# Xenopus tropicalis eml2 – echinoderm microtubule-associated protein-like 1 isoform X1

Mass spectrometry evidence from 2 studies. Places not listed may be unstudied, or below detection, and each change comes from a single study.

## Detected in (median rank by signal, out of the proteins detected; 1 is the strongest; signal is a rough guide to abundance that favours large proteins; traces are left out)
• back skin — no. 310 of 2100 (1 study)
• toe tip — no. 1400 of 2300 (1 study)

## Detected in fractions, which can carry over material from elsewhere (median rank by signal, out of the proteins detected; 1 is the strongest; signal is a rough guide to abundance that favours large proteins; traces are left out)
• skin, stratum corneum — no. 320 of 1200 (1 study)

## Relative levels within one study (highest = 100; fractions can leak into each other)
• back skin 100, toe tip 7, toe tip with claw 5

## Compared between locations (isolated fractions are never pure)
• clawless outer toe tips vs back skin [Xenopus tropicalis]: 14-fold lower (n=3)
• clawed inner toe tips vs back skin [Xenopus tropicalis]: 19-fold lower (n=3)